## Fibrillin-2 (FBN2), Homo sapiens (entries 1 to 168 of 336)

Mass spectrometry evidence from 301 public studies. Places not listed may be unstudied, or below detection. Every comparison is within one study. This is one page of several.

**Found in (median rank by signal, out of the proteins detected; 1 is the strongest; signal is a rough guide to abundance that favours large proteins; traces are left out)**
- retinal pigment epithelium: no. 56 of 7100 (1 study)
- foreskin fibroblasts: no. 72 of 7200 (1 study)
- midbrain organoids: no. 77 of 6300 (1 study)
- iPSC-derived retinal pigment epithelium: no. 100 of 7600 (1 study)
- placental villi: no. 80 of 3200 (1 study)
- placental villi (Homo sapiens with Zika virus): no. 93 of 3200 (1 study)
- thoracic aorta: no. 150 of 6800 (1 study)
- cardiac organoids: no. 160 of 5200 (2 studies, 140 to 190)
- appendix: no. 120 of 2000 (1 study)
- fibroblasts (Homo sapiens with Human betaherpesvirus 5): no. 230 of 6900 (1 study)
- tumor: no. 220 of 6200 (1 study)
- embryoid bodies: no. 240 of 7200 (1 study)
- colorectal tumor: no. 260 of 8000 (2 studies, 160 to 360)
- anus: no. 150 of 2600 (1 study)
- iPSC-derived cardioids: no. 210 of 4600 (1 study)
- meningioma: no. 100 of 1100 (1 study)
- choroid plexus organoids: no. 260 of 6300 (1 study)
- hESC-derived organoids: no. 280 of 7200 (1 study)
- fibroblasts (Homo sapiens with Murine respirovirus): no. 290 of 7300 (1 study)
- fibroblasts: no. 340 of 7300 (3 studies, 220 to 990)
- aortic valve: no. 270 of 3800 (1 study)
- lentoid bodies: no. 430 of 8700 (1 study)
- brain endothelial cells: no. 550 of 8500 (1 study)
- thyroid: no. 270 of 2100 (2 studies, 230 to 310)
- HFFF2 cells: no. 500 of 6700 (1 study)
- MRC-5 cells: no. 450 of 3600 (2 studies, 250 to 640)
- kidney organoids: no. 470 of 3800 (2 studies, 200 to 740)
- heart: no. 410 of 2800 (3 studies, 280 to 860)
- kidney endothelial cells: no. 720 of 8500 (1 study)
- cardiac microtissue: no. 450 of 3300 (1 study)
- amnion: no. 380 of 2100 (1 study)
- prostate: no. 420 of 2500 (1 study)
- lung fibroblasts on scaffold: no. 180 of 390 (1 study)
- iPSC-derived midbrain progenitor cells: no. 750 of 6700 (1 study)
- mesangial cells: no. 770 of 6800 (1 study)
- ovary: no. 580 of 3600 (2 studies, 310 to 860)
- 1411H cells: no. 490 of 2100 (1 study)
- skin fibroblasts: no. 820 of 5700 (3 studies, 480 to 2300)
- HFFF-TERT fibroblasts: no. 920 of 6900 (2 studies, 230 to 1600)
- MRC-5 cells (Homo sapiens with Simian adenovirus Y25 with Severe acute respiratory syndrome coronavirus 2): no. 920 of 5900 (1 study)
- amniotic fluid: no. 520 of 1700 (2 studies, 450 to 580)
- HFFF-TERT fibroblasts (Homo sapiens with Vaccinia virus): no. 1100 of 6900 (2 studies, 260 to 1900)
- oral squamous cell carcinoma tissue: no. 550 of 1700 (1 study)
- HFFF-TERT fibroblasts (Homo sapiens with human cytomegalovirus): no. 1100 of 5800 (1 study)
- femoral artery: no. 880 of 3600 (1 study)
- iPSC-derived myoblasts: no. 1100 of 5700 (1 study)
- lung: no. 740 of 2500 (3 studies, 310 to 4800)
- cardiac endothelial cells: no. 1500 of 8400 (1 study)
- N/TERT-1 keratinocytes: no. 1400 of 6900 (1 study)
- articular chondrocytes: no. 1400 of 7200 (1 study)
- liver endothelial cells: no. 1500 of 8400 (1 study)
- soleus muscle: no. 1300 of 5800 (1 study)
- chorionic villus: no. 440 of 680 (1 study)
- endothelial colony forming cells: no. 1600 of 8300 (1 study)
- teratoma: no. 1000 of 3400 (1 study)
- dental pulp stem cells: no. 1200 of 4400 (1 study)
- iPSC-derived cardiac cells: no. 1500 of 6800 (1 study)
- placenta barrier model: no. 1500 of 7000 (1 study)
- lung endothelial cells: no. 1700 of 8500 (1 study)
- BeWo b30 cells: no. 1200 of 4000 (1 study)
- outer annulus fibrosus: no. 760 of 1500 (1 study)
- craniopharyngioma: no. 1200 of 3600 (1 study)
- dental pulp: no. 580 of 870 (1 study)
- ovarian carcinoma: no. 1300 of 4400 (1 study)
- seminal vesicle: no. 840 of 1800 (1 study)
- right atrial appendage: no. 1200 of 3900 (1 study)
- aortic endothelial cells: no. 1800 of 8600 (1 study)
- left ventricle: no. 1600 of 6700 (2 studies, 1400 to 1900)
- heart left ventricle: no. 1100 of 2800 (2 studies, 970 to 1200)
- iPSC-derived cardiomyocytes: no. 1600 of 6000 (7 studies, 510 to 2200)
- Huh7 xenograft tumor (Homo sapiens with Mus musculus): no. 1400 of 4400 (1 study)
- brainstem organoids: no. 1200 of 3000 (1 study)
- iPSC-derived endothelial cells: no. 1800 of 6700 (1 study)
- ovarian tumor: no. 1900 of 7300 (3 studies, 1400 to 3300)
- Ishikawa cells: no. 1600 of 5400 (2 studies, 1100 to 2100)
- colon: no. 1500 of 4600 (4 studies, 110 to 2500)
- T-REx-293 cells: no. 2200 of 8900 (1 study)
- Merkel cell carcinoma xenograft tumor (Homo sapiens with Mus musculus): no. 2400 of 11000 (1 study)
- HBLAK cells: no. 1100 of 2400 (1 study)
- medulloblastoma: no. 2000 of 7200 (1 study)
- stem cell-derived cardiomyocyte aggregates: no. 1500 of 4000 (1 study)
- transplanted colon organoids: no. 1600 of 4700 (1 study)
- SCC13 cells: no. 1600 of 4400 (1 study)
- ileum: no. 1500 of 3500 (1 study)
- KBM-7 cells: no. 2200 of 7500 (1 study)
- colon mucosa: no. 1600 of 4100 (2 studies, 1200 to 2100)
- gingival fibroblasts (Homo sapiens with Human alphaherpesvirus 1): no. 1900 of 5200 (1 study)
- cerebral organoids: no. 2100 of 6500 (6 studies, 460 to 3400)
- colorectal adenoma: no. 1900 of 5200 (2 studies, 880 to 3000)
- interventricular septum: no. 2100 of 5400 (1 study)
- iPSC-derived astrocytes: no. 2300 of 6900 (2 studies, 250 to 4400)
- adrenal gland: no. 2200 of 6300 (3 studies, 330 to 2400)
- Kasumi-1 cells: no. 1800 of 4200 (3 studies, 1600 to 1900)
- type 2 skeletal muscle fibers: no. 1300 of 1900 (1 study)
- HL-60 cells: no. 2200 of 5900 (1 study)
- ARPE-19 cells: no. 2700 of 8300 (1 study)
- PC-3 cells: no. 2500 of 6400 (3 studies, 580 to 3000)
- urine: no. 1500 of 2400 (2 studies, 1400 to 1600)
- cholangiocytes: no. 2700 of 7500 (1 study)
- HFFF-TERT fibroblasts (Homo sapiens with Human betaherpesvirus 5): no. 2600 of 7000 (2 studies, 200 to 5000)
- alveolar type 2 epithelial cells: no. 1600 of 2600 (1 study)
- dermal fibroblasts: no. 2500 of 6100 (4 studies, 760 to 3900)
- myospheres: no. 1600 of 2500 (1 study)
- OCI-AML5 cells: no. 2600 of 5900 (1 study)
- neural stem cell spheroids: no. 1800 of 2600 (1 study)
- OVCAR-8 cells: no. 2800 of 6600 (1 study)
- esophagus: no. 2700 of 6000 (1 study)
- cytotrophoblast progenitor cells: no. 1900 of 2900 (1 study)
- BT-549 cells: no. 3000 of 7000 (1 study)
- meninges: no. 2000 of 3100 (1 study)
- left atrium: no. 2600 of 5300 (1 study)
- neural stem cells: no. 3300 of 8400 (2 studies, 2700 to 3900)
- endometrium: no. 2300 of 4000 (1 study)
- SKM-1 cells: no. 2900 of 6000 (1 study)
- HFFF2 cells (Homo sapiens with Human betaherpesvirus 5): no. 3100 of 6800 (1 study)
- iPSC-derived astrocytes (Homo sapiens with JC polyomavirus): no. 3300 of 7600 (1 study)
- HUVEC: no. 3700 of 8500 (3 studies, 3200 to 4700)
- blood outgrowth endothelial cells: no. 3600 of 8300 (1 study)
- THP-1 cells: no. 3100 of 6100 (3 studies, 1800 to 3800)
- U2OS cells: no. 3500 of 7600 (7 studies, 1300 to 5200)
- iPSC-derived neuronal cells: no. 3500 of 7600 (1 study)
- aortic smooth muscle cells: no. 3000 of 5300 (1 study)
- melanoma: no. 3500 of 7300 (1 study)
- NIH:OVCAR-3 cells: no. 2900 of 4900 (1 study)
- brain microvascular endothelial cells: no. 3000 of 5100 (4 studies, 2200 to 4900)
- temporal artery: no. 2700 of 4200 (1 study)
- IGROV1 cells: no. 3100 of 5200 (1 study)
- pancreatic tumor: no. 3700 of 7600 (1 study)
- iPSC-derived macrophages: no. 4300 of 9100 (1 study)
- Flp-In T-REx 293 cells: no. 4100 of 8300 (1 study)
- Burkitt lymphoma tumor: no. 3200 of 4900 (1 study)
- fibroblasts (Homo sapiens with human cytomegalovirus): no. 3700 of 6600 (1 study)
- neural progenitor cells: no. 4100 of 7500 (2 studies, 3800 to 4400)
- LPS141 cells: no. 3900 of 6600 (1 study)
- induced pluripotent stem cells: no. 4300 of 8000 (4 studies, 1400 to 4800)
- KURAMOCHI cells: no. 3400 of 5100 (1 study)
- HEK293 cells: no. 4200 of 7200 (12 studies, middle half 3200 to 5200)
- cancer cell lines: no. 4300 of 7300 (1 study)
- right atrium: no. 3600 of 5300 (1 study)
- OCI-AML2 cells: no. 3900 of 6100 (1 study)
- NB4 cells: no. 4000 of 6000 (1 study)
- Flp-In 293 cells: no. 4500 of 7700 (1 study)
- head and neck squamous cell carcinoma tumor: no. 5000 of 9200 (1 study)
- lung tumor: no. 4300 of 6800 (2 studies, 4100 to 4500)
- colon goblet cells: no. 4300 of 6800 (1 study)
- KYSE-270 cells: no. 4800 of 8300 (1 study)
- HAP1 cells: no. 4400 of 7100 (5 studies, 2900 to 4900)
- HEK293 Flp-In cells: no. 4900 of 8400 (1 study)
- pancreatic neuroendocrine neoplasm: no. 4500 of 7000 (1 study)
- THP-1 macrophages: no. 4200 of 6300 (2 studies, 3500 to 5000)
- A549 cells: no. 4700 of 7400 (4 studies, 3400 to 6600)
- umbilical vein endothelial cells: no. 4500 of 6700 (1 study)
- HT-1080 cells: no. 5500 of 8900 (1 study)
- hTERT RPE-1 cells: no. 5000 of 7100 (1 study)

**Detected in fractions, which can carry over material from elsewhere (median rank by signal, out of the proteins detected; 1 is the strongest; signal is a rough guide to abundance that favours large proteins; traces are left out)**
- placenta, extracellular matrix: no. 7 of 1100 (1 study)
- cancer-associated fibroblasts, culture medium: no. 29 of 4100 (1 study)
- HEK293T cells, culture medium: no. 18 of 1600 (1 study)
- RPE-1 cells, cell-derived extracellular matrix: no. 26 of 1200 (1 study)
- HEK293 cells, culture medium: no. 36 of 1900 (2 studies, 22 to 49)
- LN-308 cells, culture medium: no. 31 of 1100 (1 study)
- kidney organoids, extracellular matrix: no. 60 of 3500 (1 study)
- dental pulp stem cells, culture medium: no. 57 of 2300 (1 study)
- endometrial stromal cells, culture medium: no. 30 of 620 (1 study)
- lung fibroblasts, extracellular matrix: no. 37 of 850 (1 study)
- stem cells from human exfoliated deciduous teeth, culture medium: no. 66 of 2100 (1 study)
- palmar fascia, decellularized extracellular matrix: no. 31 of 430 (1 study)
- adipocytes, culture medium: no. 64 of 1600 (1 study)
- HS-5 cells, culture medium: no. 72 of 1900 (1 study)